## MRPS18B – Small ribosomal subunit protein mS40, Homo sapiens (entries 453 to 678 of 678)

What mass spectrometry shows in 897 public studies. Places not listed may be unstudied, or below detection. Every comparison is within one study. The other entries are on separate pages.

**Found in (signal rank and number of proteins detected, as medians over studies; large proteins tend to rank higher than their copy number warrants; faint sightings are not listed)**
- A549-hACE2 cells (Homo sapiens with Severe acute respiratory syndrome coronavirus 2); rank 3400 of 6700 (1 study)
- astrocytes (Homo sapiens with Human immunodeficiency virus 1 with Severe acute respiratory syndrome coronavirus 2); rank 3100 of 5600 (1 study)
- liver; rank 3000 of 5000 (10 studies, middle half 2700 to 3300)
- pericytes; rank 3400 of 6500 (1 study)
- cerebellum; rank 2600 of 3800 (1 study)
- SKM-1 cells; rank 3300 of 6000 (1 study)
- BT-549 cells; rank 3300 of 5900 (4 studies, 1500 to 4800)
- intestinal organoid monolayers (Homo sapiens with microbial community); rank 3400 of 6300 (1 study)
- Mast97 cells; rank 4000 of 8700 (1 study)
- perirhinal cortex; rank 3000 of 4900 (1 study)
- Hs 578T cells; rank 3200 of 5600 (2 studies, 3000 to 3400)
- prefrontal cortex; rank 3900 of 8500 (1 study)
- MAST109 cells; rank 4000 of 8700 (1 study)
- skull bone marrow; rank 2800 of 4300 (1 study)
- SNU-C5 cells; rank 3800 of 8000 (1 study)
- mature monocyte-derived dendritic cells (Homo sapiens with human herpesvirus 2); rank 2700 of 3800 (1 study)
- NCI-H929 cells; rank 4000 of 8500 (1 study)
- A673 cells; rank 3400 of 5900 (2 studies, 2400 to 4300)
- cholangiocytes; rank 3800 of 7500 (1 study)
- THP-1 macrophages; rank 3300 of 5500 (3 studies, 2200 to 3500)
- HFFF-TERT fibroblasts; rank 3600 of 6900 (2 studies, 3600 to 3700)
- Mono-Mac-6 cells; rank 3400 of 6000 (1 study)
- RS4;11 cells; rank 3400 of 5800 (1 study)
- adrenal gland; rank 3700 of 6900 (2 studies, 2900 to 4500)
- MM6 cells; rank 3400 of 5900 (1 study)
- SK-N-SH cells (Homo sapiens with Severe acute respiratory syndrome coronavirus 2); rank 3000 of 4600 (1 study)
- memory T cells; rank 3300 of 5500 (1 study)
- HEL92.1.7 cells; rank 3400 of 5800 (1 study)
- astrocytes (Homo sapiens with Severe acute respiratory syndrome coronavirus 2); rank 3300 of 5600 (1 study)
- peripheral blood mononuclear cells; rank 3400 of 5900 (3 studies, 2900 to 4000)
- placenta barrier model; rank 3700 of 7000 (1 study)
- OVSAHO cells; rank 3100 of 5000 (1 study)
- SaOS-2 cells; rank 3300 of 5400 (2 studies, 2400 to 4200)
- mammary epithelial and breast cancer cell lines; rank 2900 of 4300 (1 study)
- H4 cells; rank 3200 of 5100 (1 study)
- BJ-5ta cells; rank 3600 of 6400 (1 study)
- pancreatic duct-like organoids; rank 3200 of 5200 (2 studies, 2400 to 4100)
- ES-2 cells; rank 3100 of 4800 (1 study)
- liver spheroids; rank 3500 of 5900 (1 study)
- valve interstitial cells; rank 3900 of 7600 (1 study)
- IGROV1 cells; rank 3200 of 5200 (1 study)
- hippocampal graft (Homo sapiens with Mus musculus); rank 3900 of 7600 (1 study)
- kidney organoids; rank 2900 of 4200 (1 study)
- tonsil; rank 3200 of 5000 (1 study)
- iPS cells; rank 3800 of 7100 (2 studies, 2700 to 4900)
- iPSC-derived neuronal cells; rank 4000 of 7600 (1 study)
- naive T cells; rank 3300 of 5400 (1 study)
- luminal progenitor cells; rank 3500 of 5800 (1 study)
- Caco-2 cells; rank 3300 of 5200 (3 studies, 2300 to 3600)
- MOLT-4 cells; rank 3600 of 6100 (1 study)
- HK-2 cells (Homo sapiens with Severe acute respiratory syndrome coronavirus 2); rank 3000 of 4300 (1 study)
- thoracic aorta; rank 3800 of 6800 (1 study)
- A-498 cells; rank 4000 of 7400 (1 study)
- KURAMOCHI cells; rank 3300 of 5100 (1 study)
- Ewing sarcoma xenograft tumors (Homo sapiens with Mus musculus); rank 3500 of 5600 (1 study)
- UT-7 cells; rank 3600 of 5900 (1 study)
- kidney cortex; rank 3700 of 6200 (1 study)
- CD34+ hematopoietic stem/progenitor cells; rank 3900 of 7000 (1 study)
- NIH:OVCAR-3 cells; rank 3300 of 4900 (1 study)
- Ishikawa cells; rank 3500 of 5400 (2 studies, 2700 to 4300)
- HFF-1 cells; rank 3500 of 5400 (3 studies, 2700 to 4900)
- stem cell-derived cerebral organoids; rank 3600 of 5600 (1 study)
- HFF-1 cells (Homo sapiens with Human betaherpesvirus 5); rank 3400 of 5100 (1 study)
- intestinal epithelial cell monolayers; rank 3600 of 5500 (1 study)
- AML blasts; rank 3700 of 5800 (2 studies, 3300 to 4100)
- telencephalic organoids; rank 3800 of 5900 (1 study)
- choroid plexus organoids; rank 3900 of 6300 (1 study)
- medulloblastoma; rank 4300 of 7700 (2 studies, 3500 to 5200)
- IMR-90 cells; rank 4300 of 7500 (1 study)
- iPSC-derived neural cells; rank 4600 of 8300 (1 study)
- tumor; rank 4000 of 6200 (1 study)
- NALM-6 cells; rank 4600 of 8100 (1 study)
- SKOV3-IP1 cells; rank 4000 of 6300 (1 study)
- cancer cell lines; rank 4200 of 6900 (2 studies, 4200 to 4300)
- exocrine pancreas parenchyma; rank 3900 of 5900 (1 study)
- breast; rank 3900 of 5900 (1 study)
- pelvis bone marrow; rank 3800 of 5500 (1 study)
- Hep3B2.1-7 cells; rank 4200 of 6600 (1 study)
- OCI-Ly1 cells; rank 4600 of 7900 (1 study)
- pancreas; rank 4100 of 6200 (3 studies, 2700 to 4200)
- hESC-derived organoids; rank 4400 of 7200 (1 study)
- LM2 cells; rank 4500 of 7400 (1 study)
- SNU-423 cells; rank 4300 of 6600 (1 study)
- T-ALL cells; rank 4700 of 7500 (1 study)
- iPSC-derived midbrain progenitor cells; rank 4500 of 6700 (1 study)
- lung tumor; rank 4500 of 6600 (3 studies, 3200 to 4500)
- pancreatic neuroendocrine neoplasm; rank 4700 of 7000 (1 study)
- foreskin fibroblasts; rank 4800 of 7200 (1 study)
- ARPE-19 cells; rank 4500 of 6600 (2 studies, 3400 to 5700)
- COR-L24 cells; rank 5200 of 8500 (1 study)
- iPSC-derived retinal pigment epithelium; rank 5000 of 7600 (1 study)
- medulloblastoma tumor; rank 5300 of 8300 (1 study)
- D283 Med cells; rank 5700 of 9600 (1 study)
- THP-1 macrophages (Homo sapiens with Vaccinia virus); rank 5000 of 7200 (1 study)
- melanoma; rank 5000 of 7300 (1 study)

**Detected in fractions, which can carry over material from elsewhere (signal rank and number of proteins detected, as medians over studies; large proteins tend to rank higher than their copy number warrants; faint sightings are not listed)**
- HEK293T cells, mitoribosomes; rank 29 of 580 (1 study)
- K562 cells, mitochondria; rank 190 of 3100 (1 study)
- HAP1 cells, mitochondria; rank 220 of 2700 (1 study)
- K562 cells, mitochondria soluble fraction; rank 210 of 2200 (1 study)
- iPSC-derived motor neurons, synaptosomes; rank 310 of 3300 (1 study)
- U2OS cells, mitochondria-enriched membranes; rank 410 of 3900 (1 study)
- HEK293 cells, mitochondria; rank 430 of 3100 (6 studies, 200 to 770)
- HEK293T cells, mitochondria; rank 410 of 2800 (3 studies, 220 to 580)
- induced pluripotent stem cells, mitochondria-enriched membranes; rank 530 of 3300 (1 study)
- HCT116 cells, mitochondria; rank 430 of 1900 (2 studies, 89 to 780)
- U2OS cells, mitochondrial membranes; rank 680 of 3600 (1 study)
- umbilical vein endothelial cells, mitochondria; rank 640 of 2900 (1 study)
- HEK293F cells, microsomes; rank 780 of 3500 (1 study)
- U2OS cells, mitochondria; rank 610 of 2100 (1 study)
- SH-SY5Y cells, mitochondria; rank 730 of 3000 (1 study)
- HEK293 cells, exported nanoparticle-condensate complexes; rank 720 of 2500 (1 study)
- fibroblasts, mitochondria; rank 700 of 2300 (1 study)
- HEK293 cells, polysome fractions 9-10; rank 780 of 2900 (1 study)
- HEK293 cells, nucleoplasm; rank 930 of 3700 (2 studies, 800 to 1000)
- PC-3 cells, membranes; rank 1200 of 4600 (1 study)
- engineered vascular tissue, ECM-enriched extract (guanidine); rank 1800 of 7800 (1 study)
- glioblastoma cells, mitochondria-associated membranes; rank 1800 of 7500 (1 study)
- iPSC-derived cardiac fibroblast matrix, decellularized extracellular matrix; rank 1700 of 5700 (1 study)
- engineered vascular tissue, soluble extract; rank 2300 of 8100 (1 study)

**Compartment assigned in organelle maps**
- mitochondrion; U2OS cells, Flp-In 293 cells, MRC-5 cells, fibroblasts, HFFF2 cells, HEK293 cells, THP-1 cells, iNeurons, A549 cells

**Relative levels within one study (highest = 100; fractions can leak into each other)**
- SK-BR-3 cells 100, HCC1937 cells 70, HCC1954 cells 68, MCF7 cells 68, down to HCC70 cells 55
- RS4;11 cells cell surface 100, SEM cells cell surface 86, BV-173 cells cell surface 60, SUP-B15 cells cell surface 55, down to KOPN-8 cells cell surface 18
- HL-60 cells 100, SIG-M5 cells 65, PLB-985 cells 62, ML-2 cells 54, down to UT-7 cells 26
- KYSE-270 cells 100, SU.86.86 cells 84, TT cells 52, COR-L24 cells 19
- HepG2 cells 100, HuH-1 cells 75, HuH-6 cells 71, PH5CH hepatocytes 69, down to Hep3B cells 30
- PANC-1 cells 100, AsPC-1 cells 62, HPAC cells 52, MIA PaCa-2 cells 48, down to Panc 10.05 cells 6
- HepG2 cells 100, HuH-1 cells 76, Huh-6 cells 71, PH5CH cells 69, down to Hep3B cells 30
- MCF10A cells 100, BT-549 cells 34, MDA-MB-231 cells 28
- fractions of MDA-MB-231 cells: motile vesicles 100, blebbisomes 48, large extracellular vesicles 15, small extracellular vesicles 1

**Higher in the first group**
- human A1847 ovarian cancer cells | thalidomide-degrader-resistant vs parental | 1.7-fold (n=4)
- primary B cells isolated from human peripheral blood and cultured | EBV infection (2 days) vs uninfected | 1.4-fold (n=3)
- primary B cells isolated from human peripheral blood and cultured | EBV infection (4 days) vs uninfected | 1.8-fold (n=3)
- primary B cells isolated from human peripheral blood and cultured | EBV infection (7 days) vs uninfected | 1.7-fold (n=3)
- primary B cells isolated from human peripheral blood and cultured | EBV infection (14 days) vs uninfected | 1.6-fold (n=3)
- primary B cells isolated from human peripheral blood and cultured | EBV infection (28 days) vs uninfected | 1.6-fold (n=3)
- normal human dermal fibroblasts cultured in vitro | conversion into adipocyte-like cells vs non-converted fibroblasts | 2.6-fold (n=6)
- human neocortex-derived neuroepithelial stem cell cultures | 90 days of differentiation vs undifferentiated stem cells | 1.6-fold (n=3)
- human neocortex-derived neuroepithelial stem cell cultures | 120 days of differentiation vs undifferentiated stem cells | 1.6-fold (n=2)
- adipocytes differentiated in culture from stromal vascular fraction cells of human subcutaneous adipose tissue | rosiglitazone vs solvent control | 1.8-fold (n=7)
- human HFF-1 foreskin fibroblasts | HCMV infection (72 h) vs mock, in wild-type cells | 1.5-fold (n=4)
- human HFF-1 foreskin fibroblasts | HCMV infection (72 h) vs mock, in ZAP knockout cells | 1.6-fold (n=4)
- human HMC3 microglial cells | narciclasine (24 h) vs DMSO | 1.8-fold (n=3)
- human HMC3 microglial cells | Torin2 (24 h) vs DMSO | 2.1-fold (n=3)
- human iPSC-derived cardiomyocytes | day 60 vs day 5 of maturation, wild type | 14-fold (n=3)
- human Ff-I01 iPSCs differentiated into hepatocyte-like cells in 2D culture | day 7 of differentiation vs day 0 iPSCs | 1.4-fold (n=3)
- human Ff-I01 iPSCs differentiated into hepatocyte-like cells in 2D culture | day 13 of differentiation vs day 0 iPSCs | 1.6-fold (n=3)
- human Ff-I01 iPSCs differentiated into hepatocyte-like cells in 2D culture | day 17 of differentiation vs day 0 iPSCs | 2.2-fold (n=2)
- human Ff-I01 iPSCs differentiated into hepatocyte-like cells in 2D culture | day 21 of differentiation vs day 0 iPSCs | 1.5-fold (n=3)
- liver tissue from patients with hepatocellular carcinoma | hepatocellular carcinoma tumor vs adjacent non-tumor tissue | 1.9-fold (n=124)
- immune cell-depleted cell pellets (tumor, hepatocyte and stromal cells) from liver tissue of patients with hepatocellular carcinoma | hepatocellular carcinoma tumor vs adjacent non-tumorous liver | 2.1-fold (n=29)
- human MM.1S multiple myeloma cells | E14 (1 µM, 18 h) vs DMSO | 1.5-fold (n=4)
- human PANC-1 pancreatic cancer cells | PRLX-93936 (500 nM, 10 h) vs DMSO | 1.5-fold (n=3)
- pancreatic cells differentiated in vitro from human embryonic stem cell line HUES8 | day 59 duct-like organoids vs day 13 pancreatic progenitors | 1.5-fold (n=3)
- human SH-SY5Y neuroblastoma cells | retinoic acid in 10% FBS for 6 days vs undifferentiated | 1.6-fold (n=3)
- vastus lateralis skeletal muscle of adult men | long-term endurance training vs untrained, in men | 1.3-fold (n=9)
- PMA-differentiated human THP-1 macrophages | MVA infection (12 h) vs mock-infected (12 h) | 1.3-fold (n=2)
- PMA-differentiated human THP-1 macrophages | MVA infection with cytosine arabinoside (12 h) vs mock-infected (12 h) | 1.3-fold (n=2)
- human U251 glioblastoma cells | 10 µM ALGERNON (72 h) vs untreated | 1.6-fold (n=3)
- human U251 glioblastoma cells under continuous temozolomide treatment | temozolomide for 6 days vs untreated | 1.6-fold (n=5)

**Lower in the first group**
- human A549 cells | NS1 G184R vs NS1 G184 virus (F103/M106 background) | 1.5-fold (n=6)
- human ASC/TERT1 adipose-derived mesenchymal stem cells carrying an empty vector | osteogenic induction for 14 days vs growth medium (day 0), mock control cells | 1.6-fold (n=3)
- human BT-549 breast cancer cells vs human MCF-10A breast epithelial cells | BT-549 triple-negative breast cancer cells vs non-tumorigenic MCF-10A cells | 2.9-fold (n=9)
- cultured human cancer cells | IMT1 (24 h) vs untreated | 1.8-fold (n=5)
- cultured human cancer cells | IMT1 (48 h) vs untreated | 2-fold (n=5)
- cultured human cancer cells | IMT1 (96 h) vs untreated | 2.5-fold (n=5)
- engineered cardiac microtissues from human embryonic stem cell-derived cardiomyocytes and fibroblasts | hESC-macrophage engraftment vs no macrophages, day 3 | 1.6-fold (n=7)
- human DLD-1 colon cancer cells | 20 µM berberine vs DMSO control | 2.8-fold (n=3, technical repeats)
- human DLD-1 colon cancer cells | 40 µM berberine vs DMSO control | 3.9-fold (n=3, technical repeats)
- human DU145 prostate cancer cells | GC7 vs untreated | 5-fold (n=3)
- embryoid bodies differentiated from human hi12 iPSCs vs human hi12 induced pluripotent stem cells | embryoid bodies vs iPSCs | 1.4-fold (n=3)
- human HCT116 colon cancer cells | 20 µM berberine vs DMSO control | 3.1-fold (n=3, technical repeats)
- human HCT116 colon cancer cells | 40 µM berberine vs DMSO control | 2.9-fold (n=3, technical repeats)
- left ventricular heart tissue of humans | Barth syndrome vs non-failing donors | 2.1-fold (n=13)
- human HEK293 cells | MRPS27 knockout vs wild type | 2.5-fold (n=4)
- mitochondria isolated from human HEK293 cells | GTPBP8 knockout vs wild type | 1.9-fold (n=3)
- human HEK293 cells | MFN2 knockout vs wild type | 1.5-fold (n=5)
- human HEK293 cells | COX6B1 knockout vs wild type | 2.7-fold (n=3)
- human HEK293 cells | ATP5F1B knockout vs wild type | 2.1-fold (n=3)
- human HEK293T cells | chronic heat stress 39 °C for 1 day vs 37 °C, wild type | 1.6-fold (n=3)
- human HEK293T cells | chronic heat stress 39 °C for 4 days vs 37 °C, wild type | 1.6-fold (n=3)
- human HEK293T cells | chronic heat stress 39 °C for 4 days vs 37 °C, Hsp90α knockout | 2.1-fold (n=3)
- human HEK293T cells | chronic heat stress 39 °C for 1 day vs 37 °C, Hsp90β knockout | 1.5-fold (n=3)
- human HEK293T cells | chronic heat stress 39 °C for 4 days vs 37 °C, Hsp90β knockout | 1.9-fold (n=3)
- human HEK293T cells | MLN4924 vs DMSO in complete medium | 1.7-fold (n=4)
- human hTERT RPE-1 retinal pigment epithelial cells | ionizing radiation-induced senescence vs proliferating cells | 2-fold (n=4)
- human imBMEP-A immortalized bone marrow erythroid progenitor cells | day 7 vs day 0 of differentiation | 2.6-fold (n=8)
- proliferative early-passage human IMR90 lung fibroblasts | hydrogen peroxide (2 h, lysed 24 h later) vs untreated | 2.5-fold (n=3)
- human hiPSC-derived Ngn2-induced neurons vs human hiPSCs | Ngn2-induced neurons (18 days) vs hiPSCs | 1.7-fold (n=2)
- H9 human embryonic stem cells differentiating into induced neurons by NGN2 induction | day 1 vs day 0 of neuronal differentiation | 1.3-fold (n=2)
- H9 human embryonic stem cells differentiating into induced neurons by NGN2 induction | day 2 vs day 0 of neuronal differentiation | 1.4-fold (n=2)
- H9 human embryonic stem cells differentiating into induced neurons by NGN2 induction | day 4 vs day 0 of neuronal differentiation | 1.3-fold (n=2)
- H9 human embryonic stem cells differentiating into induced neurons by NGN2 induction | day 6 vs day 0 of neuronal differentiation | 1.4-fold (n=2); this study has 3 more such comparisons
- decellularized extracellular matrix deposited by iPSC-derived cardiac fibroblasts | pro-fibrotic conditions (no bFGF, higher seeding density) vs control (bFGF) | 1.8-fold (n=3)
- human induced pluripotent stem cells differentiated into keratinocytes in culture | passage 0 vs day 17 of differentiation | 1.6-fold (n=5)
- human KOLF2.1J iPSCs differentiated into neurons in culture | day 10 of neuronal differentiation vs undifferentiated iPSCs | 1.6-fold (n=5)
- human KOLF2.1J iPSCs differentiated into neurons in culture | day 14 of neuronal differentiation vs undifferentiated iPSCs | 1.6-fold (n=5)
- human KOLF2.1J iPSCs differentiated into neurons in culture | day 21 of neuronal differentiation vs undifferentiated iPSCs | 1.6-fold (n=5)
- human KOLF2.1J iPSCs differentiated into neurons in culture | day 28 of neuronal differentiation vs undifferentiated iPSCs | 1.8-fold (n=5)
- NP-40-soluble proteins of human K562 cells | heat shock (0 h recovery) vs mock shock | 1.6-fold (n=3)
- NP-40-soluble proteins of human K562 cells | heat shock (1 h recovery) vs mock shock | 1.4-fold (n=3)
- kidney organoids differentiated from human induced pluripotent stem cells | day 34 vs day 22 of differentiation | 1.8-fold (n=3)
- human LUHMES cells differentiated towards neurons in culture | day 15 of differentiation vs day 0, wild type | 2.2-fold (n=3)
- human MCF10A cells | TGF-β1 (10 days) vs untreated | 1.4-fold (n=2)
- human MDA-MB-231 breast cancer cells | Melbourne Medium vs conventional DMEM, both in 2D culture | 1.9-fold (n=4)
- human MDA-MB-231 triple-negative breast cancer cells | TR-57 (150 nM, 48 h) vs DMSO vehicle | 3.2-fold (n=11)
- human MDA-MB-231 breast cancer cells vs human MCF-10A breast epithelial cells | MDA-MB-231 triple-negative breast cancer cells vs non-tumorigenic MCF-10A cells | 3.6-fold (n=9)
- human MDA-MB-435 cells | CPYPP (10 µM, 24 h) vs untreated | 1.7-fold (n=2)
- human PC3 cells | compound T (48 h) vs DMSO | 1.6-fold (n=3)
- human ReNcell neural stem cells differentiated into neurons | day 8 vs day 0 of neuronal induction, 2D culture | 1.5-fold (n=2)
- human ReNcell neural stem cells differentiated into neurons | day 18 vs day 0 of neuronal induction, 2D culture | 1.5-fold (n=2)
- human ReNcell neural stem cells differentiated into neurons | day 18 vs day 0 of neuronal induction, 3D culture | 1.4-fold (n=2)
- in vitro differentiated human SGBS adipocytes | 10 µM TBBPA vs DMSO (8 days) | 1.9-fold (n=4)
- human SKBR3 cells | 10-fold excess cysteine vs complete medium (24 h) | 1.5-fold (n=3)
- human SUM159 breast cancer cells | MZ1-resistant vs parental | 3.3-fold (n=4)

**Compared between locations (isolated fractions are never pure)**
- Homo sapiens CD4+ T cells | membrane/organelle fraction vs cytosol, resting cells | 3.2-fold higher (n=3)
- Homo sapiens | cultured fibroblasts vs cultured keratinocytes | 2-fold lower (n=5)
- Homo sapiens | immortalized HCMEC/D3 cells vs primary HBMVEC | 1.7-fold higher (n=3)
- Homo sapiens HEK293F cells | nuclear fraction vs cytoplasmic fraction | 1.5-fold higher (n=4)
- extracellular vesicles from human MDA-MB-231 breast cancer cells | MoVes vs small EVs | 70-fold higher (n=3)
- human neural stem cells | nucleus vs whole cell input | 1.8-fold lower (n=4)
- human neural stem cells | nucleus vs cytosol | 1.8-fold lower (n=4)
- Homo sapiens | ductal organoids vs exocrine tissue | 2.3-fold higher (n=2)
- Homo sapiens | PC3 vs 22RV1 cells, both vehicle controls in full medium | 3.3-fold lower (n=2)

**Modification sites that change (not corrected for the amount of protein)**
- S38 phosphorylation (Q9Y676): human pancreatic islets from an organ donor | GLP-1 (100 nM) vs buffer with 10 mM glucose | 6.4-fold higher (n=4)
- S49 phosphorylation (Q9Y676): human BL-2 Burkitt lymphoma cells | 30 min anti-IgM stimulation vs unstimulated, both with DMSO solvent | 1.4-fold higher (n=2)
- S49 phosphorylation (Q9Y676): human PANC-1 pancreatic carcinoma cells | vvDD-IL2 vaccinia virus infection vs mock | 1.7-fold lower (n=4)